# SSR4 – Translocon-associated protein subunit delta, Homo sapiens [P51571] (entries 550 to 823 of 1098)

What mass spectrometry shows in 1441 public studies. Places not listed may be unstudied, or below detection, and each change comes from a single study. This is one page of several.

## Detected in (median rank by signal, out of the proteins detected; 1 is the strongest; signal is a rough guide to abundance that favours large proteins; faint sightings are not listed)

D283 Med cells  rank 1800 of 9600 (1 study)
H9 embryonic stem cells  rank 1300 of 4600 (1 study)
T24 cells  rank 1200 of 4400 (4 studies, 620 to 2200)
NCI-H292 cells  rank 840 of 2000 (1 study)
activated CD4+ T cells  rank 1100 of 3400 (1 study)
Caco-2 cells  rank 1200 of 4400 (6 studies, 400 to 3300)
neuroblastoma cells  rank 1200 of 3800 (1 study)
skeletal muscle fibers  rank 930 of 2400 (3 studies, 330 to 1400)
right atrial appendage  rank 1200 of 3900 (1 study)
frontal lobe  rank 1000 of 3000 (1 study)
mitral valve  rank 1000 of 3000 (1 study)
SW48 cells  rank 1100 of 3400 (1 study)
SK-MEL-28 cells  rank 1600 of 7000 (2 studies, 610 to 2600)
SW480 cells  rank 1500 of 6500 (9 studies, middle half 730 to 2100)
OKF6/TERT1 cells  rank 1200 of 4100 (1 study)
colon mucosa  rank 1200 of 3700 (4 studies, 590 to 1700)
MO3.13 cells  rank 860 of 2000 (3 studies, 770 to 1200)
gingiva  rank 730 of 1400 (1 study)
breast lobules  rank 580 of 900 (1 study)
cortical neurons  rank 900 of 2200 (1 study)
Caki-2 cells  rank 890 of 2100 (2 studies, 530 to 1200)
AML cells  rank 1500 of 5800 (4 studies, 450 to 3000)
SK-MEL-2 cells  rank 1600 of 6600 (1 study)
JeKo-1 cells  rank 1500 of 5500 (1 study)
skin  rank 1100 of 3000 (11 studies, middle half 790 to 1600)
sputum  rank 1000 of 2600 (1 study)
MCF7-TR cells  rank 1100 of 3100 (1 study)
HBEC3-KT cells  rank 1300 of 4600 (1 study)
LPS141 cells  rank 1600 of 6600 (1 study)
testis  rank 1200 of 3900 (2 studies, 120 to 2300)
iPS cells  rank 1100 of 3400 (5 studies, 950 to 1500)
iPSC-derived cortical neurons  rank 1500 of 5500 (2 studies, 940 to 2000)
podocytes  rank 1000 of 2700 (2 studies, 550 to 1500)
gastric tumor stroma  rank 790 of 1500 (1 study)
Hs 578T cells  rank 1500 of 5800 (1 study)
A549 cells (Homo sapiens with Human adenovirus C serotype 5)  rank 1500 of 5600 (1 study)
fibroblastic foci  rank 900 of 2000 (2 studies, 270 to 1500)
VCaP cells  rank 1600 of 6300 (2 studies, 1100 to 2100)
valve interstitial cells  rank 1800 of 7600 (1 study)
Merkel cell carcinoma xenograft tumor (Homo sapiens with Mus musculus)  rank 2100 of 11000 (1 study)
A549 cells (Homo sapiens with Influenza B virus)  rank 1500 of 5300 (1 study)
fibroblasts (Homo sapiens with Human betaherpesvirus 5)  rank 1700 of 6900 (1 study)
blood  rank 1200 of 3400 (1 study)
monocytes  rank 1100 of 2900 (4 studies, 540 to 1300)
terminal ileum  rank 790 of 1500 (1 study)
ERα-CALUX cells  rank 1400 of 4700 (1 study)
femoral artery  rank 1200 of 3600 (1 study)
stem cell-derived cardiomyocyte aggregates  rank 1300 of 4000 (1 study)
SQ20B cells  rank 1200 of 3200 (1 study)
H1688 cells  rank 960 of 2200 (1 study)
ileal surface epithelium  rank 670 of 1100 (1 study)
RS4;11 cells  rank 1600 of 5800 (1 study)
CD4+CCR6+ T cells  rank 1500 of 5000 (1 study)
alveolar type 2 epithelial cells  rank 1100 of 2600 (1 study)
kidney cortex  rank 1200 of 3100 (3 studies, 490 to 1500)
pluripotent stem cell-derived neurons  rank 1300 of 4100 (1 study)
SiHa cells (Homo sapiens with Human papillomavirus type 16)  rank 1300 of 3900 (1 study)
HFF cells infected with parasites (Toxoplasma gondii with Homo sapiens)  rank 1300 of 4000 (1 study)
intrahepatic cholangiocarcinoma cell lines  rank 1100 of 2700 (1 study)
MKL-1 cells (Homo sapiens with Merkel cell polyomavirus)  rank 1300 of 3900 (1 study)
bone marrow leukemic blasts  rank 980 of 2200 (1 study)
meninges  rank 1100 of 2800 (2 studies, 960 to 1200)
glomeruli  rank 1300 of 3800 (2 studies, 1000 to 1600)
T-ALL cells  rank 1500 of 4800 (2 studies, 1400 to 1500)
mesangial cells  rank 1800 of 6800 (1 study)
paraganglioma  rank 1300 of 3500 (1 study)
mature monocyte-derived dendritic cells  rank 1300 of 3800 (1 study)
A549 cells (Homo sapiens with Severe acute respiratory syndrome coronavirus 2)  rank 1400 of 4100 (4 studies, 640 to 2000)
SK-N-BE(2) cells (Homo sapiens with Human alphaherpesvirus 3)  rank 1600 of 5600 (1 study)
BPH1 cells  rank 860 of 1600 (1 study)
thrombus  rank 1000 of 2300 (1 study)
thyroid  rank 960 of 1900 (3 studies, 670 to 980)
placenta  rank 970 of 2000 (2 studies, 460 to 1500)
Hep3B2.1-7 cells  rank 1800 of 6600 (1 study)
decidua  rank 950 of 1900 (1 study)
C1R cells  rank 1000 of 2200 (1 study)
U1 cells (Homo sapiens with Human immunodeficiency virus 1)  rank 1800 of 6400 (1 study)
blastocyst  rank 1700 of 5800 (1 study)
Huh7 cells (Homo sapiens with Severe acute respiratory syndrome coronavirus 2)  rank 1700 of 5900 (2 studies, 550 to 2800)
UPMM3 cells  rank 1300 of 3200 (1 study)
myocardium  rank 1200 of 2800 (1 study)
SU-DIPGXIII cells  rank 1100 of 2600 (1 study)
PL45 cells  rank 1100 of 2500 (1 study)
choroid plexus organoids  rank 1800 of 6300 (1 study)
HaCaT cells  rank 1100 of 2300 (8 studies, middle half 700 to 1300)
ventricular zone  rank 1100 of 2600 (1 study)
outer annulus fibrosus  rank 880 of 1500 (1 study)
oocytes  rank 990 of 1900 (1 study)
blood platelets  rank 1200 of 2600 (4 studies, 910 to 2400)
ovarian carcinoma  rank 1500 of 4400 (1 study)
neuroepithelial stem cells  rank 1300 of 3200 (1 study)
RPTEC/TERT1 cells  rank 1300 of 3300 (2 studies, 1300 to 1400)
UPMM2 cells  rank 1300 of 3000 (1 study)
SF188 cells  rank 1200 of 2800 (1 study)
UPMD2 cells  rank 1300 of 3200 (1 study)
kidney  rank 1300 of 3200 (7 studies, 780 to 1400)
Expi293F cells  rank 1300 of 3400 (1 study)
heart  rank 1500 of 4200 (3 studies, 1200 to 2100)
CCRF-CEM cells  rank 1400 of 3600 (1 study)
aortic valve  rank 1500 of 3800 (1 study)
regulatory T cells  rank 1300 of 3100 (1 study)
LOUCY cells  rank 1400 of 3600 (1 study)
mural thrombus  rank 990 of 1700 (1 study)
induced regulatory T cells  rank 1400 of 3500 (1 study)
ocular surface  rank 950 of 1600 (1 study)
VM-Cub-1 cells  rank 1200 of 2400 (1 study)
melanoma  rank 2100 of 7300 (3 studies, 480 to 2400)
BT-549 cells  rank 2000 of 7000 (3 studies, 560 to 2400)
MD55A3 cells  rank 2100 of 7700 (1 study)
cortical organoids  rank 1700 of 4900 (4 studies, 1300 to 2000)
MOLT-16 cells  rank 1400 of 3400 (1 study)
dental pulp stem cells  rank 1600 of 4400 (1 study)
brain organoids (Homo sapiens with Oropouche virus)  rank 1800 of 5200 (1 study)
tumor  rank 1900 of 6200 (1 study)
mammary xenograft tumor (Homo sapiens with Mus musculus)  rank 2200 of 8100 (1 study)
meibomian gland carcinoma cells  rank 1500 of 3800 (1 study)
A-498 cells  rank 1800 of 5300 (2 studies, 1300 to 2300)
iPSC-derived astrocytes (Homo sapiens with JC polyomavirus)  rank 2200 of 7600 (1 study)
synovial fibroblasts  rank 1600 of 4100 (2 studies, 1500 to 1700)
interventricular septum  rank 1800 of 5400 (1 study)
HSB-2 cells  rank 1400 of 3300 (1 study)
conventional CD4+ T cells  rank 1400 of 3000 (1 study)
AsPC-1 cells  rank 1600 of 4000 (3 studies, 1500 to 2500)
brain  rank 1900 of 5700 (2 studies, 1400 to 2400)
gastric tumor tissue  rank 960 of 1500 (1 study)
HPB-ALL cells  rank 1400 of 3200 (1 study)
MDA-MB-436 cells  rank 1000 of 1600 (1 study)
memory T cells  rank 1900 of 5500 (1 study)
CD3+ T cells  rank 1400 of 3100 (1 study)
stem cell-derived cerebral organoids  rank 1900 of 5600 (1 study)
CFPAC-1 cells  rank 1200 of 2100 (1 study)
gastric tumor tissue immune cells  rank 1000 of 1600 (1 study)
skeletal muscle  rank 1600 of 4200 (5 studies, 490 to 2500)
HPAC cells  rank 1200 of 2400 (3 studies, 1200 to 2600)
SUIT-2 cells  rank 1200 of 2100 (1 study)
cancer cell lines  rank 2100 of 6900 (2 studies, 1900 to 2400)
pancreatic neuroendocrine neoplasm  rank 2200 of 7000 (1 study)
ACHN cells  rank 1500 of 3400 (1 study)
Caco-2 cells (Homo sapiens with Severe acute respiratory syndrome coronavirus 2)  rank 1800 of 5100 (4 studies, 1400 to 2700)
COR-L24 cells  rank 2400 of 8500 (1 study)
PEER cells  rank 1500 of 3400 (1 study)
pleura  rank 2000 of 5500 (1 study)
KARPAS-45 cells  rank 1500 of 3400 (1 study)
cerebral cortex  rank 2000 of 6100 (2 studies, 1500 to 2600)
blood neutrophils  rank 1700 of 4000 (7 studies, 710 to 1900)
P12-ICHIKAWA cells  rank 1500 of 3300 (1 study)
B-ALL cells  rank 1100 of 1800 (1 study)
differentiated neurons  rank 1500 of 3200 (1 study)
prostate  rank 1300 of 2500 (3 studies, 410 to 1400)
naive T cells  rank 2000 of 5400 (1 study)
SK-BR-3 cells  rank 1800 of 4500 (2 studies, 800 to 2800)
hematopoietic stem cells  rank 1600 of 3500 (1 study)
ECRF24 cells  rank 1600 of 3300 (1 study)
Hs 766T cells  rank 1300 of 2400 (2 studies, 1200 to 1400)
thymus  rank 1500 of 3100 (1 study)
RT-112 cells  rank 1400 of 2600 (2 studies, 1100 to 1700)
seminal vesicle  rank 1200 of 1800 (1 study)
lymphoblastoid cells  rank 1700 of 3600 (2 studies, 1400 to 1900)
subcutaneous adipose tissue  rank 1900 of 4800 (2 studies, 1200 to 2700)
fibroblasts (Homo sapiens with human cytomegalovirus)  rank 2200 of 6600 (1 study)
low-grade serous ovarian carcinoma cell lines  rank 2000 of 5500 (1 study)
ReN-derived astrocytes  rank 1300 of 2300 (1 study)
HFFF2 cells  rank 2300 of 6700 (1 study)
NLF cells  rank 1700 of 3600 (1 study)
LNCaP-abl cells  rank 1200 of 1900 (1 study)
cortical plate  rank 1400 of 2600 (1 study)
honeycomb cyst airway  rank 1700 of 3500 (1 study)
GSC456 glioblastoma stem cells  rank 2400 of 7000 (1 study)
peripheral blood leukocytes  rank 1800 of 4100 (1 study)
substantia nigra  rank 2000 of 5000 (2 studies, 1500 to 2500)
gingival crevicular fluid (Homo sapiens with microbial community)  rank 1400 of 2500 (1 study)
small airway  rank 1500 of 2600 (1 study)
SW480 and SW620 cells  rank 1700 of 3700 (1 study)
iris  rank 1500 of 2800 (1 study)
SW1990 cells  rank 2400 of 7000 (1 study)
glioblastoma tumor  rank 1600 of 3100 (1 study)
olfactory bulb  rank 1700 of 3300 (1 study)
umbilical cord blood  rank 1400 of 2200 (1 study)
temporal cortex  rank 2000 of 4800 (2 studies, 1700 to 2400)
NB1 cells  rank 2700 of 8300 (2 studies, 1200 to 4200)
SNU-C5 cells (Homo sapiens with Escherichia coli)  rank 2800 of 9100 (1 study)
Patu-T cells  rank 1600 of 2800 (1 study)
92-1 cells  rank 1600 of 2900 (1 study)
HaCaT cells (Homo sapiens with Human alphaherpesvirus 1)  rank 2300 of 5800 (1 study)
left ventricle  rank 2100 of 5000 (5 studies, 2000 to 2900)
HCA2 fibroblasts  rank 1300 of 2000 (1 study)
hippocampal graft (Homo sapiens with Mus musculus)  rank 2700 of 7600 (1 study)
retinal pigment epithelium  rank 2600 of 7100 (1 study)
NCI-H929 cells  rank 2900 of 8500 (1 study)
epithelium overlying fibroblastic foci  rank 1600 of 2500 (1 study)
skin-derived mast cells  rank 2000 of 4100 (1 study)
SNU-423 cells  rank 2500 of 6600 (1 study)
NBL-S cells  rank 2000 of 3900 (1 study)
nasal mucosa  rank 2000 of 4000 (1 study)
iPSC-derived retinal pigment epithelium  rank 2800 of 7600 (1 study)
MCF7 and T47D cells  rank 2700 of 7400 (1 study)
osteoblasts  rank 2700 of 7100 (1 study)
RC-K8 cells  rank 2800 of 7800 (1 study)
A431/CCKBR cells  rank 1900 of 3500 (1 study)
Ewing sarcoma xenograft tumors (Homo sapiens with Mus musculus)  rank 2400 of 5600 (1 study)
synovial membrane  rank 2700 of 7000 (1 study)
HCCLM3 cells  rank 2500 of 5800 (1 study)
Panc 10.05 cells  rank 2400 of 5500 (1 study)
LNCaP AI cells  rank 2700 of 6700 (1 study)
brainstem  rank 2100 of 4000 (1 study)
MOLT-4 cells  rank 2500 of 5600 (2 studies, 2100 to 2800)
NCI-H1568 cells  rank 2800 of 7200 (1 study)
osteosarcoma cells  rank 2800 of 7100 (1 study)
telencephalic organoids  rank 2600 of 5900 (1 study)
white matter  rank 2400 of 5200 (2 studies, 1900 to 2900)
Mast97 cells  rank 3100 of 8700 (1 study)
heart left ventricle  rank 2200 of 4300 (4 studies, 1200 to 2800)
HFFF-TERT fibroblasts (Homo sapiens with human cytomegalovirus)  rank 2600 of 5800 (1 study)
AC16 cells (Homo sapiens with Severe acute respiratory syndrome coronavirus 2)  rank 2200 of 4400 (1 study)
HFFF-TERT fibroblasts  rank 2800 of 6900 (2 studies, 2700 to 2900)
SNU-C5 cells  rank 3000 of 8000 (1 study)
K029A cells  rank 2800 of 6600 (1 study)
left ventricle myocardium  rank 1800 of 2700 (2 studies)
HFFF-TERT fibroblasts (Homo sapiens with Vaccinia virus)  rank 2900 of 6900 (2 studies, 2800 to 2900)
right ventricle myocardium  rank 1800 of 2600 (1 study)
lymphoma cell lines  rank 3300 of 9100 (1 study)
colon submucosa/wall  rank 1900 of 3000 (1 study)
renal proximal tubular epithelial cells (Homo sapiens with BK polyomavirus)  rank 3000 of 7500 (1 study)
imBMEP-A cells  rank 2100 of 3500 (1 study)
renal proximal tubular epithelial cells  rank 3100 of 7500 (1 study)
T2 cells  rank 2400 of 4700 (1 study)
KCNR cells  rank 3400 of 8700 (1 study)
occipital cortex  rank 2200 of 3800 (1 study)
HFFF2 cells (Homo sapiens with Human betaherpesvirus 5)  rank 3000 of 6800 (1 study)
embryoid bodies  rank 3100 of 7200 (1 study)
tear fluid  rank 2100 of 3200 (2 studies, 1900 to 2300)
H1792 cells  rank 2000 of 2900 (1 study)
SEM cells  rank 3400 of 8100 (1 study)
spleen  rank 2100 of 3200 (1 study)
soleus muscle  rank 2600 of 4700 (2 studies, 2300 to 2900)
CA1 region of hippocampus  rank 2800 of 5300 (1 study)
entorhinal cortex  rank 2700 of 4800 (1 study)
cerebellum  rank 2400 of 3700 (3 studies, 2000 to 2500)
left atrium  rank 2800 of 5300 (1 study)
1BR3-hTERT cells  rank 3300 of 7400 (1 study)
SK-N-SH cells (Homo sapiens with Severe acute respiratory syndrome coronavirus 2)  rank 2700 of 4600 (1 study)
HFFF-TERT fibroblasts (Homo sapiens with Human betaherpesvirus 5)  rank 3300 of 7000 (2 studies, 2800 to 3900)
A549 cells (Homo sapiens with Simian adenovirus Y25 with Severe acute respiratory syndrome coronavirus 2)  rank 3200 of 6400 (1 study)
temporal lobe  rank 2500 of 3800 (1 study)
hippocampus  rank 2800 of 4700 (2 studies, 2400 to 3100)
nasal epithelium ALI culture (Homo sapiens with Severe acute respiratory syndrome coronavirus 2)  rank 2600 of 4300 (1 study)
MEL202 R625G-DEG cells  rank 3600 of 7900 (1 study)
TEX cells  rank 3400 of 6800 (1 study)
cervical squamous cell carcinoma cells  rank 3300 of 6300 (1 study)
MAST109 cells  rank 3900 of 8700 (1 study)
nasal epithelium ALI culture  rank 2700 of 4300 (1 study)
kidney tubulointerstitium  rank 3400 of 6800 (1 study)
frontal cortex  rank 3100 of 5500 (2 studies, 1800 to 4400)
giant cell tumor of bone cells  rank 3500 of 7000 (1 study)
prefrontal cortex  rank 3900 of 8500 (1 study)
premotor cortex  rank 2600 of 3700 (1 study)
NALM-6 cells  rank 3800 of 8100 (1 study)
perirhinal cortex  rank 3000 of 4900 (1 study)
urothelial cells (Homo sapiens with BK polyomavirus)  rank 3700 of 7500 (1 study)
urothelial cells  rank 3700 of 7500 (1 study)
KM12L4a cells  rank 3200 of 5600 (1 study)
KBM-7 cells  rank 3800 of 7500 (1 study)
JJN-3 cells  rank 4000 of 8400 (1 study)
HK-2 cells (Homo sapiens with Severe acute respiratory syndrome coronavirus 2)  rank 2900 of 4300 (1 study)
ovarian clear cell carcinoma cells  rank 3400 of 6100 (1 study)
right atrium  rank 3200 of 5200 (2 studies, 3100 to 3400)
GP2d cells  rank 3500 of 6200 (1 study)
THP-1 macrophages (Homo sapiens with Vaccinia virus)  rank 3900 of 7200 (1 study)
fibroblasts (Homo sapiens with Murine respirovirus)  rank 4000 of 7300 (1 study)
iPSC-derived neural cells  rank 4300 of 8300 (1 study)
A549-hACE2 cells  rank 3900 of 6700 (1 study)
MDA-MB-231-LM2 cells  rank 3500 of 5600 (1 study)
luminal progenitor cells  rank 3600 of 5800 (1 study)
A549-hACE2 cells (Homo sapiens with Severe acute respiratory syndrome coronavirus 2)  rank 3900 of 6700 (1 study)